## PHF2, Lysine-specific demethylase PHF2 in Homo sapiens (entries 1 to 229 of 459)

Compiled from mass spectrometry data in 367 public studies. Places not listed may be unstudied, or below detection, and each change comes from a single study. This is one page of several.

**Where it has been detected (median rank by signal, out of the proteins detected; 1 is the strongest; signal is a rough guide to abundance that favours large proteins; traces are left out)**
• iPSC-derived neural cells  #910 of 8300 (1 study)
• MCF7 and T47D cells  #1400 of 7400 (1 study)
• urothelial cells (Homo sapiens with BK polyomavirus)  #1500 of 7500 (1 study)
• NCI-H2030 cells  #1400 of 6200 (1 study)
• CD4+ T cells  #1600 of 7700 (1 study)
• urothelial cells  #1600 of 7500 (1 study)
• D283 Med cells  #2000 of 9600 (1 study)
• iPSC-derived retinal pigment epithelium  #2000 of 7600 (1 study)
• LGG275 astrocytoma cells  #1700 of 5300 (1 study)
• iPSC-derived neuronal cells  #2200 of 7600 (1 study)
• fibroblasts (Homo sapiens with Murine respirovirus)  #2100 of 7300 (1 study)
• fibroblasts  #2100 of 7300 (3 studies, 2100 to 2900)
• neurons  #1900 of 5800 (1 study)
• renal proximal tubular epithelial cells (Homo sapiens with BK polyomavirus)  #2200 of 7500 (1 study)
• kidney organoids  #1700 of 4200 (1 study)
• renal proximal tubular epithelial cells  #2300 of 7500 (1 study)
• A673 cells  #2100 of 6300 (1 study)
• LS1034 cells  #2400 of 7900 (1 study)
• fibroblasts (Homo sapiens with Human betaherpesvirus 5)  #2200 of 6900 (1 study)
• T-ALL cells  #2400 of 7500 (1 study)
• neural stem cells  #2600 of 8400 (2 studies, 2500 to 2600)
• blastocyst  #2100 of 5800 (1 study)
• SaOS-2 cells  #2100 of 5400 (2 studies, 1300 to 2900)
• aortic endothelial cells  #2600 of 8600 (1 study)
• CD34+ hematopoietic stem/progenitor cells  #2400 of 7000 (1 study)
• cortical plate  #1400 of 2600 (1 study)
• RC-K8 cells  #2500 of 7800 (1 study)
• double-positive cells  #2200 of 5800 (1 study)
• medulloblastoma  #2600 of 8200 (1 study)
• NCI-H929 cells  #2700 of 8500 (1 study)
• medulloblastoma tumor  #2700 of 8300 (1 study)
• ventricular zone  #1500 of 2600 (1 study)
• Merkel cell carcinoma xenograft tumor (Homo sapiens with Mus musculus)  #3100 of 11000 (1 study)
• BeWo b30 cells  #1700 of 3300 (1 study)
• MOLT-4 cells  #2200 of 5600 (2 studies)
• NCI-H660 cells  #2900 of 9500 (1 study)
• Flp-In T-REx 293 cells  #2700 of 8300 (1 study)
• DLD-1 cells  #2800 of 8900 (3 studies, 2500 to 3800)
• MCF7 cells  #2400 of 6400 (16 studies, middle half 2100 to 2800)
• N/TERT-1 keratinocytes  #2500 of 6900 (1 study)
• A549 cells (Homo sapiens with Influenza A virus)  #2800 of 8600 (3 studies, 1700 to 4200)
• brain endothelial cells  #2800 of 8500 (1 study)
• tumor  #2400 of 6200 (1 study)
• kidney endothelial cells  #2900 of 8500 (1 study)
• lung endothelial cells  #2900 of 8500 (1 study)
• liver endothelial cells  #2900 of 8400 (1 study)
• patient-derived tumoroids  #2600 of 6600 (1 study)
• RH36 cells  #2100 of 4300 (1 study)
• HUVEC  #3000 of 8900 (2 studies, 2300 to 3700)
• foreskin fibroblasts  #3100 of 9000 (1 study)
• hESC-derived organoids  #2700 of 7200 (1 study)
• glioma stem cells  #3000 of 8500 (2 studies, 2600 to 3400)
• LNCaP AI cells  #2700 of 6700 (1 study)
• JJN-3 cells  #3000 of 8400 (1 study)
• HCT-15 cells  #2400 of 5400 (1 study)
• HLE-B3 cells  #2200 of 4600 (1 study)
• SNU-C5 cells (Homo sapiens with Escherichia coli)  #3100 of 9100 (1 study)
• pancreatic neuroendocrine neoplasm  #2800 of 7000 (1 study)
• cardiac organoids  #2700 of 6600 (1 study)
• TIG-3 cells  #2800 of 6700 (1 study)
• SNU-C5 cells  #3100 of 8000 (1 study)
• cardiac endothelial cells  #3100 of 8400 (1 study)
• HEK293 cells  #2900 of 7200 (21 studies, middle half 2400 to 3500)
• frontal lobe  #1900 of 3000 (1 study)
• KBM-7 cells  #3000 of 7500 (1 study)
• colon cancer cells  #2700 of 6100 (1 study)
• mesenchymal stem cells  #2900 of 6900 (2 studies, 2500 to 3300)
• U2OS cells  #2800 of 6600 (3 studies, 2100 to 4000)
• OV231 cells  #3000 of 7200 (1 study)
• HEK293T cells (Homo sapiens with Severe acute respiratory syndrome coronavirus 2)  #2500 of 5200 (1 study)
• HT-29 cells  #3200 of 8300 (4 studies, 740 to 3800)
• VCaP cells  #3000 of 7100 (1 study)
• HFFF2 cells  #2900 of 6700 (1 study)
• articular chondrocytes  #3000 of 7200 (1 study)
• WaGa cells (Homo sapiens with Merkel cell polyomavirus)  #2300 of 4200 (1 study)
• HL-60 cells  #2700 of 5600 (2 studies, 2600 to 2800)
• NB1 cells  #3300 of 8300 (2 studies, 3000 to 3600)
• breast tumor  #2400 of 4500 (2 studies, 2300 to 2600)
• embryonic stem cells  #3500 of 9000 (3 studies, 2600 to 4300)
• intermediate monocytes  #2400 of 4100 (1 study)
• DKFZ-BT66 cells  #2800 of 5700 (1 study)
• HaCaT cells  #3400 of 8400 (3 studies, 2900 to 3700)
• HFFF-TERT fibroblasts (Homo sapiens with Human betaherpesvirus 5)  #3100 of 7000 (2 studies, 2300 to 3900)
• cortical organoids  #2800 of 5400 (2 studies, 2300 to 3200)
• A549 cells (Homo sapiens with Simian adenovirus Y25 with Severe acute respiratory syndrome coronavirus 2)  #3000 of 6400 (1 study)
• blood outgrowth endothelial cells  #3400 of 8300 (1 study)
• HaCaT cells (Homo sapiens with Human alphaherpesvirus 1)  #2800 of 5800 (1 study)
• cerebral organoids  #3300 of 7500 (3 studies, 2800 to 4500)
• BT-20 cells  #3400 of 8100 (1 study)
• telencephalic organoids  #2900 of 5900 (1 study)
• pluripotent stem cell-derived neurons  #2400 of 4100 (1 study)
• KYSE-270 cells  #3500 of 8300 (1 study)
• Hs 578T cells  #2800 of 5500 (1 study)
• skin tumor  #3100 of 6500 (1 study)
• iPSC-derived astrocytes (Homo sapiens with JC polyomavirus)  #3400 of 7600 (1 study)
• KCNR cells  #3600 of 8700 (1 study)
• monocytes  #2400 of 3900 (1 study)
• MIA PaCa-2 cells  #3400 of 7800 (2 studies)
• breast  #3000 of 5900 (1 study)
• TEX cells  #3200 of 6800 (1 study)
• TT cells  #3500 of 8100 (1 study)
• pancreatic islets  #3300 of 6900 (1 study)
• pleura  #2900 of 5500 (1 study)
• pancreatic cancer cells  #3000 of 5900 (2 studies, 1900 to 4100)
• SCC13 cells  #2600 of 4400 (1 study)
• SNU-423 cells  #3200 of 6600 (1 study)
• 2-cell embryo  #3100 of 6100 (1 study)
• MAST109 cells  #3700 of 8700 (1 study)
• induced neurons  #3500 of 7600 (3 studies, 2600 to 5100)
• BT-549 cells  #3400 of 7200 (2 studies, 2800 to 4000)
• OVCAR-8 cells  #3300 of 6600 (1 study)
• germinal vesicle oocytes  #3100 of 6000 (1 study)
• nasal mucosa  #2600 of 4000 (1 study)
• SW1463 cells  #3800 of 8600 (1 study)
• HFFF2 cells (Homo sapiens with Human betaherpesvirus 5)  #3400 of 6800 (1 study)
• skin  #3000 of 5200 (1 study)
• iPSC-derived dopaminergic neurons  #3800 of 8800 (1 study)
• HEK293T cells  #3500 of 7000 (19 studies, middle half 2600 to 3800)
• aortic smooth muscle cells  #3000 of 5300 (1 study)
• SU.86.86 cells  #3700 of 7900 (1 study)
• RD cells  #3700 of 7700 (2 studies, 2700 to 4600)
• PeTa cells  #2500 of 3700 (1 study)
• SK-BR-3 cells  #3200 of 5700 (2 studies, 2500 to 3800)
• K562 cells  #3800 of 8200 (4 studies, 2400 to 4800)
• neural progenitor cells  #3600 of 7300 (3 studies, 2400 to 4200)
• MDA-MB-468 cells  #4000 of 8800 (2 studies, 3800 to 4200)
• colorectal adenoma  #3400 of 6300 (2 studies, 2900 to 3800)
• synovial membrane  #3600 of 7000 (1 study)
• mesangial cells  #3500 of 6800 (1 study)
• HFFF-TERT fibroblasts (Homo sapiens with human cytomegalovirus)  #3300 of 5800 (1 study)
• MDA-MB-231 cells  #3500 of 6700 (8 studies, middle half 2700 to 4000)
• patient-derived glioblastoma cells  #2800 of 4100 (1 study)
• SK-OV-3 cells  #3000 of 4800 (1 study)
• SEM cells  #4000 of 8100 (1 study)
• glioblastoma cells  #3600 of 6800 (2 studies, 3300 to 4000)
• A375 cells  #4000 of 8100 (3 studies, 3500 to 5500)
• HCT116 cells  #3600 of 6700 (12 studies, middle half 3300 to 3900)
• skeletal muscle  #3200 of 5100 (1 study)
• Jurkat cells  #3800 of 7500 (7 studies, 2600 to 4500)
• CD4+CCR6+ T cells  #3100 of 5000 (1 study)
• BT-474 cells  #3300 of 5600 (3 studies, 3200 to 3500)
• naive T cells  #3300 of 5400 (1 study)
• mammary xenograft tumor (Homo sapiens with Mus musculus)  #4000 of 8100 (1 study)
• LS180 cells  #4700 of 11000 (1 study)
• COR-L24 cells  #4100 of 8500 (1 study)
• midbrain organoids  #3600 of 6300 (1 study)
• skin fibroblasts  #3600 of 6500 (2 studies, 2200 to 5100)
• 293T cells (Homo sapiens with Severe acute respiratory syndrome coronavirus 2)  #3900 of 7600 (1 study)
• dermal fibroblasts  #3900 of 7500 (2 studies, 2500 to 5400)
• SUM159PT cells  #3500 of 6000 (2 studies, 3300 to 3700)
• 1321N1 cells  #4700 of 11000 (1 study)
• A549 cells  #3900 of 7300 (9 studies, middle half 3600 to 4400)
• Huh7 cells (Homo sapiens with Severe acute respiratory syndrome coronavirus 2)  #4000 of 7600 (1 study)
• iPSC-derived cardiac cells  #3800 of 6800 (1 study)
• HepG2 cells  #4100 of 8000 (6 studies, 2700 to 5000)
• MCF10A cells  #3700 of 6300 (5 studies, 920 to 5100)
• T47D cells  #3800 of 6900 (1 study)
• BE(2)-C cells  #4000 of 7400 (1 study)
• colon organoids  #4000 of 7500 (1 study)
• Hep3B2.1-7 cells  #3800 of 6600 (1 study)
• LX-2 cells  #4000 of 7300 (2 studies, 3000 to 5000)
• dermal microvascular endothelial cells  #3800 of 6500 (1 study)
• RKO cells  #3900 of 7000 (1 study)
• 293T cells  #4100 of 7600 (1 study)
• gastric cancer cell lines  #4100 of 7500 (1 study)
• lung adenocarcinoma cells  #4000 of 7100 (2 studies, 2700 to 5200)
• Mast97 cells  #4400 of 8700 (1 study)
• iPSC-derived microglia  #3800 of 6500 (1 study)
• MV4-11 cells  #4200 of 8100 (2 studies, 3900 to 4600)
• Ewing sarcoma cells  #4000 of 7300 (1 study)
• pancreas  #3800 of 6300 (2 studies, 3700 to 3800)
• peripheral blood mononuclear cells  #3700 of 6100 (2 studies, 3200 to 4200)
• PEO1 cells  #3800 of 6300 (1 study)
• SK-N-BE(2) cells  #3600 of 5600 (1 study)
• proximal tubular epithelial cells  #3800 of 6400 (1 study)
• ARPE-19 cells  #4400 of 8300 (1 study)
• WM239A cells  #4100 of 7200 (1 study)
• peripheral blood leukemia cells  #3600 of 5700 (2 studies, 3600 to 3700)
• memory T cells  #3600 of 5500 (1 study)
• OCI-Ly1 cells  #4300 of 7900 (1 study)
• OVCAR-3 cells  #4500 of 8700 (2 studies, 4000 to 4900)
• CD8+ CAR-T cells  #3800 of 6400 (1 study)
• metastatic pancreatic ductal adenocarcinoma tumor  #4000 of 7000 (1 study)
• HAP1 cells  #4100 of 7200 (7 studies, 1500 to 4600)
• 22Rv1 cells  #4200 of 7300 (1 study)
• SK-N-BE(2) cells (Homo sapiens with Human alphaherpesvirus 3)  #3600 of 5600 (1 study)
• THP-1 macrophages  #3900 of 6300 (2 studies, 3100 to 4700)
• exocrine pancreas  #4000 of 6700 (1 study)
• thoracic aorta  #4100 of 6800 (1 study)
• MEL202 R625G-DEG cells  #4400 of 7900 (1 study)
• cultured breast cell line  #4100 of 6900 (1 study)
• QBI-293 cells  #4200 of 7000 (1 study)
• HEK293 Flp-In cells  #4600 of 8400 (1 study)
• iPSC-derived astrocytes  #4100 of 6900 (2 studies, 3400 to 4900)
• cervical squamous cell carcinoma cells  #4000 of 6300 (1 study)
• colorectal cancer organoids  #4000 of 6300 (2 studies, 3600 to 4400)
• NALM-6 cells  #4500 of 8100 (1 study)
• MDA-MB-231-LM2 cells  #3800 of 5600 (1 study)
• SH-SY5Y cells  #4600 of 8400 (9 studies, middle half 4000 to 4800)
• NCI-H1568 cells  #4300 of 7200 (1 study)
• lymphoma cell lines  #4800 of 9100 (1 study)
• brain organoids (Homo sapiens with Oropouche virus)  #3700 of 5200 (1 study)
• lung tumor  #4200 of 6800 (2 studies, 4000 to 4400)
• prostate cancer cells  #5000 of 9600 (1 study)
• PSN1 cells  #4800 of 8900 (1 study)
• HMy2.C1R cells  #4500 of 7700 (1 study)
• lentoid bodies  #4800 of 8700 (1 study)
• induced pluripotent stem cells  #4500 of 7800 (4 studies, 4300 to 5200)
• SW480 cells  #4400 of 7400 (6 studies, 2600 to 5100)
• pancreatic tumor  #4700 of 8200 (2 studies, 4300 to 5100)
• T-REx-293 cells  #4900 of 8900 (1 study)
• A549-ACE2 cells  #4100 of 6300 (1 study)
• KM12 cells  #4200 of 6700 (1 study)
• SK-MEL-28 cells  #5400 of 11000 (1 study)
• luminal progenitor cells  #4000 of 5800 (1 study)
• A549-ACE2 cells (Homo sapiens with Severe acute respiratory syndrome coronavirus 2)  #4200 of 6300 (1 study)
• GAMG cells  #4400 of 7000 (2 studies, 3700 to 5100)
• LNCaP cells  #4200 of 6400 (4 studies, 3000 to 5400)
• cultured cancer cells  #4800 of 8300 (1 study)
• mobilized peripheral blood CD34+ cells  #4800 of 8300 (1 study)
• Huh7 cells  #4600 of 7600 (5 studies, 3900 to 5000)
• SKOV3-IP1 cells  #4200 of 6300 (1 study)
• leukemic stem/progenitor cells  #4700 of 7800 (1 study)
• HPAC cells  #4200 of 6100 (1 study)
• KM12C cells  #4400 of 6800 (1 study)
• iPSC-derived cardiomyocytes  #5600 of 11000 (1 study)
• KM12SM cells  #4400 of 6700 (1 study)
• iPSC-derived neurons  #4900 of 8200 (2 studies)
• DU145 cells  #4200 of 6000 (1 study)